## Slc51a Organic solute transporter subunit alpha, Mus musculus

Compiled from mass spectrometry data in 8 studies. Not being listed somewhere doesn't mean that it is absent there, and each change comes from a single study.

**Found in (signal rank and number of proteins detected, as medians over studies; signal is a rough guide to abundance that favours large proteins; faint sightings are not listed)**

* ileum	no. 840 of 6100 (1 study)
* small intestine epithelium	no. 1800 of 4900 (1 study)
* proximal colon	no. 2200 of 5900 (1 study)
* small intestine	no. 3200 of 6900 (1 study)
* intestinal epithelial cells	no. 3400 of 7300 (1 study)
* kidney	no. 3900 of 6700 (2 studies, 3700 to 4000)
* jejunum	no. 4600 of 7600 (2 studies, 3200 to 6000)

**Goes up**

* 4 weeks vs 1 week of age, in kidney of C57BL/6J mice: 16× (n=10)